rsfS (Ribosomal silencing factor RsfS), Bacteroides thetaiotaomicron

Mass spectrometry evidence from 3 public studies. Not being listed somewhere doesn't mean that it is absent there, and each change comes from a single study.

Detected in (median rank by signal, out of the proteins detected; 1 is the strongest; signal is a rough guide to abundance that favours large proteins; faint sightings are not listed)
cultured cells (Bacteroides thetaiotaomicron with Agathobacter rectalis) [no. 1000 of 2000 (1 study)]
cultured cells [no. 1000 of 2000 (3 studies, 460 to 1300)]

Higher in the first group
egg-white protein vs glucose as sole carbon source, in Bacteroides thetaiotaomicron VPI-5482 cultures in minimal medium: 1.8× (n=3)
mucin vs glucose as sole carbon source, in Bacteroides thetaiotaomicron VPI-5482 cultures in minimal medium: 1.6× (n=3)
soy protein vs glucose as sole carbon source, in Bacteroides thetaiotaomicron VPI-5482 cultures in minimal medium: 1.7× (n=3)
BT1221 (G6PDH) deletion vs wild type, in whole cells of Bacteroides thetaiotaomicron VPI-5482: 1.6× (n=6)
rokA (glucokinase) deletion vs wild type, in whole cells of Bacteroides thetaiotaomicron VPI-5482: 1.9× (n=5)
rokA deletion in ppGpp0 background vs ppGpp0 alone, in whole cells of Bacteroides thetaiotaomicron VPI-5482: 2.5× (n=6)